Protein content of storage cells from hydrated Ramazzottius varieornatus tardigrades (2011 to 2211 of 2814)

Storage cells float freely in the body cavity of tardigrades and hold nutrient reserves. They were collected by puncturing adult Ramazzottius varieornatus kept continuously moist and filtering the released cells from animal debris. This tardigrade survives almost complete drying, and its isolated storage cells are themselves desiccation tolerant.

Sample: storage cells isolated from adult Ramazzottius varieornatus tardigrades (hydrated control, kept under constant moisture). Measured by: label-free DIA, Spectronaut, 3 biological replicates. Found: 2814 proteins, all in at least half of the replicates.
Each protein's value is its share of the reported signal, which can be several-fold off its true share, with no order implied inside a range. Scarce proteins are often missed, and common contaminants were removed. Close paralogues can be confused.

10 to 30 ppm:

| Gene name | Protein id | Protein |
| --- | --- | --- |
| ATPM5 | A0A0E4AVP5 | Tardigrade-unique protein with predicted mitochondria targeting peptide 5 |
| RvY_00124-1 | A0A1D1UI02 | Major facilitator superfamily (MFS) profile domain-containing protein |
| RvY_00324-1 | A0A1D1UG22 | Uncharacterized protein |
| RvY_00411-1 | A0A1D1UGS0 | RRM domain-containing protein |
| RvY_00540 | A0A1D1UD48 | non-specific serine/threonine protein kinase |
| RvY_00572-1 | A0A1D1UD88 | glutamine--fructose-6-phosphate transaminase (isomerizing) |
| RvY_00575-1 | A0A1D1UKH9 | Late endosomal/lysosomal adaptor and MAPK and MTOR activator 4 |
| RvY_00629-1 | A0A1D1UJP5 | U4/U6 small nuclear ribonucleoprotein Prp31 |
| RvY_00737-1 | A0A1D1UHG8 | Transferrin receptor-like dimerisation domain-containing protein |
| RvY_01047-1 | A0A1D1UFV6 | HTH OST-type domain-containing protein |
| RvY_01165-1 | A0A1D1UG85 | Signal transducer and activator of transcription |
| RvY_01324-1 | A0A1D1UFX3 | Spaetzle domain-containing protein |
| RvY_01375 | A0A1D1UGG4 | WD repeat-containing protein 75 second beta-propeller domain-containing protein |
| RvY_01614-1 | A0A1D1UKT3 | Protein kinase domain-containing protein |
| RvY_01615-1 | A0A1D1UH80 | Complex I-49kD |
| RvY_01667-1 | A0A1D1UN48 | SET domain-containing protein |
| RvY_01767-1 | A0A1D1USM4 | Superoxide dismutase |
| RvY_01981-1 | A0A1D1UP60 | Holocytochrome c-type synthase |
| RvY_02268-1 | A0A1D1UR74 | Uncharacterized protein |
| RvY_02381-1 | A0A1D1UQE3 | PCI domain-containing protein |
| RvY_02592-1 | A0A1D1UVD9 | t-SNARE coiled-coil homology domain-containing protein |
| RvY_02732-1 | A0A1D1UPH8 | PSP proline-rich domain-containing protein |
| RvY_02805-1 | A0A1D1UPR6 | Mannose-P-dolichol utilization defect 1 protein homolog |
| RvY_03017-1 | A0A1D1ULM9 | Secreted protein |
| RvY_03377-1 | A0A1D1UY36 | Gamma-glutamyltransferase |
| RvY_03384-1 | A0A1D1UMW4 | Uncharacterized protein |
| RvY_03463-1 | A0A1D1URI1 | Peptidase C1A papain C-terminal domain-containing protein |
| RvY_03522-1 | A0A1D1UP57 | Uncharacterized protein |
| RvY_03527-1 | A0A1D1UND9 | Oxidation resistance protein 1 |
| RvY_03733-1 | A0A1D1UYH7 | CUB domain-containing protein |
| RvY_03966-1 | A0A1D1UVK5 | Deltamethrin resistance protein prag01 domain-containing protein |
| RvY_04012-1 | A0A1D1UQV0 | Complexin |
| RvY_04051-1 | A0A1D1UQ76 | Sulfatase N-terminal domain-containing protein |
| RvY_04630-1 | A0A1D1US95 | Cysteine dioxygenase |
| RvY_04768-1 | A0A1D1UTD8 | Uncharacterized protein |
| RvY_04977-1 | A0A1D1V050 | Transmembrane 9 superfamily member |
| RvY_04980-1 | A0A1D1UU31 | non-specific serine/threonine protein kinase |
| RvY_05116-1 | A0A1D1UX11 | Armadillo repeat-containing domain-containing protein |
| RvY_05166-1 | A0A1D1V3Z7 | LisH domain-containing protein |
| RvY_05188-1 | A0A1D1UXT6 | Signal peptidase complex subunit 1 |
| RvY_05310-1 | A0A1D1V1A4 | Nitrilase and fragile histidine triad fusion protein NitFhit |
| RvY_05505-1 | A0A1D1V496 | Poly [ADP-ribose] polymerase |
| RvY_05683-1 | A0A1D1UVW0 | Uncharacterized protein |
| RvY_05686 | A0A1D1V1H2 | Asparagine synthetase [glutamine-hydrolyzing] |
| RvY_05787-1 | A0A1D1V2V9 | Decapping nuclease |
| RvY_05878-1 | A0A1D1UZJ3 | Ribosome biogenesis protein BOP1 homolog |
| RvY_05890-1 | A0A1D1UWN0 | Major facilitator superfamily (MFS) profile domain-containing protein |
| RvY_05925-1 | A0A1D1V5M8 | Gamma-soluble NSF attachment protein |
| RvY_06205-1 | A0A1D1V0Q9 | 5'-AMP-activated protein kinase subunit beta-1 |
| RvY_06251-1 | A0A1D1UYF9 | Cyclase |
| RvY_06291-1 | A0A1D1V1J8 | Glutathione S-transferase omega |
| RvY_06399-1 | A0A1D1UYZ9 | Mitogen-activated protein kinase |
| RvY_06450-1 | A0A1D1V4W9 | Carbohydrate kinase FGGY N-terminal domain-containing protein |
| RvY_06663-1 | A0A1D1UZC4 | Carrier domain-containing protein |
| RvY_06754-1 | A0A1D1UZQ3 | Uncharacterized protein |
| RvY_06843 | A0A1D1UZZ5 | VPS35 endosomal protein-sorting factor-like |
| RvY_06869-1 | A0A1D1V8R3 | DOMON domain-containing protein |
| RvY_06972-1 | A0A1D1VA02 | Translation initiation factor eIF2B subunit gamma |
| RvY_07075-1 | A0A1D1V9F3 | Adenine phosphoribosyltransferase |
| RvY_07078-1 | A0A1D1V0S6 | UBR-type domain-containing protein |
| RvY_07090-1 | A0A1D1VAB7 | Boule |
| RvY_07470-1 | A0A1D1V2A6 | O-acyltransferase |
| RvY_07830-1 | A0A1D1V3L1 | Uncharacterized protein |
| RvY_07852-1 | A0A1D1V6A2 | Programmed cell death protein 5 |
| RvY_07898-1 | A0A1D1V3X0 | Importin N-terminal domain-containing protein |
| RvY_08227 | A0A1D1V533 | Uncharacterized protein |
| RvY_08228-1 | A0A1D1V577 | Calpain catalytic domain-containing protein |
| RvY_08284-1 | A0A1D1V814 | Uncharacterized protein |
| RvY_08319-1 | A0A1D1V849 | Large ribosomal subunit protein mL38 |
| RvY_08320-1 | A0A1D1V5F5 | TFIIS N-terminal domain-containing protein |
| RvY_08325-1 | A0A1D1V5J0 | TauD/TfdA-like domain-containing protein |
| RvY_08328-1 | A0A1D1V5G5 | Pyruvate dehydrogenase phosphatase regulatory subunit, mitochondrial |
| RvY_08533-1 | A0A1D1V666 | SMP-LTD domain-containing protein |
| RvY_08543-1 | A0A1D1V6A8 | Uncharacterized protein |
| RvY_08560-1 | A0A1D1VBW5 | TraB domain-containing protein |
| RvY_08621-1 | A0A1D1V8S1 | K Homology domain-containing protein |
| RvY_08702-1 | A0A1D1V9C9 | Uncharacterized protein |
| RvY_08715-1 | A0A1D1V6U6 | Uncharacterized protein |
| RvY_08746-1 | A0A1D1VCJ1 | Cell cycle control protein 50A |
| RvY_08749-1 | A0A1D1V974 | UMP-CMP kinase |
| RvY_08774-1 | A0A1D1V9A4 | Prefoldin subunit 4 |
| RvY_08791-1 | A0A1D1V741 | Isochorismatase domain-containing protein 1 |
| RvY_08898 | A0A1D1V7K3 | DNA replication licensing factor MCM5 |
| RvY_08944-1 | A0A1D1VFL4 | EamA domain-containing protein |
| RvY_08958-1 | A0A1D1VGV4 | FH2 domain-containing protein |
| RvY_09017-1 | A0A1D1V7V5 | H/ACA ribonucleoprotein complex subunit |
| RvY_09183-1 | A0A1D1VAQ5 | mitogen-activated protein kinase kinase |
| RvY_09266-1 | A0A1D1V8Q2 | Uncharacterized protein |
| RvY_09333-1 | A0A1D1VGW9 | Gustatory receptor |
| RvY_09375 | A0A1D1V962 | Protein phosphatase 1 regulatory subunit 12B |
| RvY_09431-1 | A0A1D1V9B1 | NFACT RNA-binding domain-containing protein |
| RvY_09432-1 | A0A1D1VBJ3 | Uncharacterized protein |
| RvY_09448 | A0A1D1V9B6 | Uncharacterized protein |
| RvY_09523-1 | A0A1D1VIR3 | Mitochondrial import inner membrane translocase subunit TIM50 |
| RvY_09582-1 | A0A1D1VHQ5 | Phosphorylase b kinase regulatory subunit |
| RvY_09591-1 | A0A1D1V9Y0 | Oxysterol-binding protein |
| RvY_09659-1 | A0A1D1VCI5 | Protein FAM114A2 |
| RvY_09748-1 | A0A1D1VJF4 | Sushi domain-containing protein |
| RvY_09749 | A0A1D1VAG0 | Calponin-homology (CH) domain-containing protein |
| RvY_09800-1 | A0A1D1VAM5 | Proteasome subunit alpha type |
| RvY_09863-1 | A0A1D1VD65 | DZF domain-containing protein |
| RvY_10042-1 | A0A1D1VBG1 | Very-long-chain (3R)-3-hydroxyacyl-CoA dehydratase |
| RvY_10064-1 | A0A1D1VG12 | Pericentrin/AKAP-450 centrosomal targeting domain-containing protein |
| RvY_10085 | A0A1D1VBL4 | L-fucokinase domain-containing protein |
| RvY_10126-1 | A0A1D1VDV8 | Enoyl-CoA hydratase |
| RvY_10210-1 | A0A1D1VC10 | Protein farnesyltransferase/geranylgeranyltransferase type-1 subunit alpha |
| RvY_10279-1 | A0A1D1VC92 | SET domain-containing protein |
| RvY_10367 | A0A1D1VCJ8 | Aminopeptidase |
| RvY_10410-1 | A0A1D1VER7 | NEDD8-activating enzyme E1 regulatory subunit |
| RvY_10464-1 | A0A1D1VCU8 | Protein kinase domain-containing protein |
| RvY_10539-1 | A0A1D1VKV1 | RH1 domain-containing protein |
| RvY_10545-1 | A0A1D1VD53 | Exportin-2 |
| RvY_10677-1 | A0A1D1VDL0 | Uncharacterized protein |
| RvY_10835-1 | A0A1D1VE33 | EF-hand domain-containing protein |
| RvY_11031-1 | A0A1D1VGU3 | Formin-binding protein 1-like |
| RvY_11185-1 | A0A1D1VKQ4 | Phosphofurin acidic cluster sorting protein 2 |
| RvY_11347-1 | A0A1D1VPN5 | BEACH-type PH domain-containing protein |
| RvY_11351 | A0A1D1VFU8 | VWFA domain-containing protein |
| RvY_11355-1 | A0A1D1VFX5 | RRM domain-containing protein |
| RvY_11416-1 | A0A1D1VG42 | Metalloendopeptidase |
| RvY_11418-1 | A0A1D1VG41 | Small ribosomal subunit protein mS31 |
| RvY_11448-1 | A0A1D1VKG7 | GRB2 |
| RvY_11796-1 | A0A1D1VR41 | Orcokinin |
| RvY_11967-1 | A0A1D1VHW5 | Succinyl-CoA:3-ketoacid-coenzyme A transferase |
| RvY_12009 | A0A1D1VI30 | Uncharacterized protein |
| RvY_12048-1 | A0A1D1VQU2 | V-type proton ATPase subunit C |
| RvY_12167-1 | A0A1D1VIJ3 | Ribosome production factor 2 homolog |
| RvY_12239-1 | A0A1D1VN15 | Alpha-centractin |
| RvY_12270-1 | A0A1D1VKX9 | Squalene synthase |
| RvY_12383-1 | A0A1D1VJC5 | Troponin T |
| RvY_12550-1 | A0A1D1VJV7 | ADP-ribosyl cyclase/cyclic ADP-ribose hydrolase |
| RvY_12677-1 | A0A1D1VKB1 | phosphoethanolamine N-methyltransferase |
| RvY_12705-1 | A0A1D1VKF6 | Uridine 5'-monophosphate synthase |
| RvY_12861-1 | A0A1D1VMX7 | Rho-associated protein kinase let-502 |
| RvY_12868-1 | A0A1D1VRC4 | Uncharacterized protein |
| RvY_12915-1 | A0A1D1VL33 | COP9 signalosome complex subunit 6 |
| RvY_12923 | A0A1D1VL47 | RanBP2-type domain-containing protein |
| RvY_12935-1 | A0A1D1VUT8 | Large ribosomal subunit protein uL15m |
| RvY_12992-1 | A0A1D1VTX0 | Uncharacterized protein |
| RvY_13062-1 | A0A1D1VLL8 | non-specific serine/threonine protein kinase |
| RvY_13069-1 | A0A1D1VQP7 | RNA cytidine acetyltransferase |
| RvY_13289-1 | A0A1D1VRF0 | ABC-type glutathione-S-conjugate transporter |
| RvY_13435-1 | A0A1D1VRW7 | CAP-Gly domain-containing protein |
| RvY_13529 | A0A1D1VN76 | Uncharacterized protein |
| RvY_13543-1 | A0A1D1VQ25 | Myb-binding protein 1A |
| RvY_13606-1 | A0A1D1VQ94 | isopentenyl-diphosphate Delta-isomerase |
| RvY_13801-1 | A0A1D1VP47 | Glutamate decarboxylase |
| RvY_13847-1 | A0A1D1VR32 | Multidrug resistance-associated protein 1 |
| RvY_13931-1 | A0A1D1VPK8 | GTP cyclohydrolase 1 feedback regulatory protein |
| RvY_13970-1 | A0A1D1VTN0 | Carbohydrate kinase PfkB domain-containing protein |
| RvY_14074-1 | A0A1D1VXE1 | FACT complex subunit SSRP1 |
| RvY_14215-1 | A0A1D1VQK6 | Rab-like protein 6 |
| RvY_14235-1 | A0A1D1VSL3 | Vacuole membrane protein 1 |
| RvY_14244-1 | A0A1D1VQN2 | non-specific serine/threonine protein kinase |
| RvY_14303-1 | A0A1D1VQV3 | RBR-type E3 ubiquitin transferase |
| RvY_14343-1 | A0A1D1VR04 | MPN domain-containing protein |
| RvY_14354-1 | A0A1D1VSZ6 | Uncharacterized protein |
| RvY_14410-1 | A0A1D1VYJ0 | non-specific serine/threonine protein kinase |
| RvY_14490-1 | A0A1D1VYU5 | Small ribosomal subunit protein uS10m |
| RvY_14503-1 | A0A1D1VRN1 | Proteasome activator complex subunit 4 |
| RvY_14564-1 | A0A1D1VTP1 | ER membrane protein complex subunit 2 |
| RvY_14597-1 | A0A1D1VZ48 | Tubulin gamma chain |
| RvY_14693-1 | A0A1D1VS67 | Matrin-type domain-containing protein |
| RvY_14720-1 | A0A1D1VU50 | FYVE-type domain-containing protein |
| RvY_14942 | A0A1D1VT16 | CUE domain-containing protein |
| RvY_14948-1 | A0A1D1VWS1 | Inositol-3-phosphate synthase |
| RvY_15353-1 | A0A1D1VXX9 | Kinesin-like protein |
| RvY_15403-1 | A0A1D1VUT6 | NADH dehydrogenase [ubiquinone] 1 beta subcomplex subunit 9 |
| RvY_15496-1 | A0A1D1VZS6 | Cyclase |
| RvY_15648-1 | A0A1D1VVN5 | SWI/SNF Subunit INI1 DNA binding domain-containing protein |
| RvY_15859 | A0A1D1VXH7 | Uncharacterized protein |
| RvY_15923 | A0A1D1VWM8 | DUF1907 domain-containing protein |
| RvY_15967-1 | A0A1D1VXU4 | Pescadillo homolog |
| RvY_16069-1 | A0A1D1W4Y9 | BZIP domain-containing protein |
| RvY_16172-1 | A0A1D1VYH4 | RNA helicase |
| RvY_16239-1 | A0A1D1VXR3 | N-acetyltransferase domain-containing protein |
| RvY_16699-1 | A0A1D1W3Q5 | DZF domain-containing protein |
| RvY_16740-1 | A0A1D1VZL1 | Pyrroloquinoline quinone-dependent pyranose dehydrogenase beta-propeller domain-containing protein |
| RvY_16784-1 | A0A1D1W717 | Ig-like domain-containing protein |
| RvY_16845-1 | A0A1D1VZZ8 | Peptidase S1 domain-containing protein |
| RvY_17040-1 | A0A1D1W0R7 | Ras-related protein Rab-25 |
| RvY_17144-1 | A0A1D1W149 | Calx-beta domain-containing protein |
| RvY_17293-1 | A0A1D1W3W5 | DNA polymerase |
| RvY_17484-1 | A0A1D1W295 | MHD domain-containing protein |
| RvY_17506-1 | A0A1D1W366 | CBS domain-containing protein |
| RvY_17538-1 | A0A1D1W2S8 | Ketoreductase domain-containing protein |
| RvY_17594-1 | A0A1D1W3E7 | Uncharacterized protein |
| RvY_17655-1 | A0A1D1W512 | protein-tyrosine-phosphatase |
| RvY_17706-1 | A0A1D1W320 | Ribosomal protein L7/L12 C-terminal domain-containing protein |
| RvY_17732-1 | A0A1D1W9X7 | FYVE-type domain-containing protein |
| RvY_17749 | A0A1D1W3F8 | methenyltetrahydrofolate cyclohydrolase |
| RvY_17976-1 | A0A1D1W5Z7 | MMS19 nucleotide excision repair protein |
| RvY_18543-1 | A0A1D1WAL2 | Selenoprotein O |
| RvY_18568-1 | A0A1D1W685 | CDP-diacylglycerol--glycerol-3-phosphate 3-phosphatidyltransferase |
| RvY_18677-1 | A0A1D1WBL1 | RRM domain-containing protein |
| RvY_18763 | A0A1D1W704 | DNA ligase |
| RvY_19047-1 | A0A1D1W826 | Uncharacterized protein |
| RvY_19058-1 | A0A1D1W9E1 | CSC1/OSCA1-like cytosolic domain-containing protein |
| RvY_19109-1 | A0A1D1W9M1 | PNK FHA domain-containing protein |
| RvY_19125-1 | A0A1D1W8C9 | Cytochrome P450 |
| RvY_19209-1 | A0A1D1W8P3 | Exocyst complex component 7 |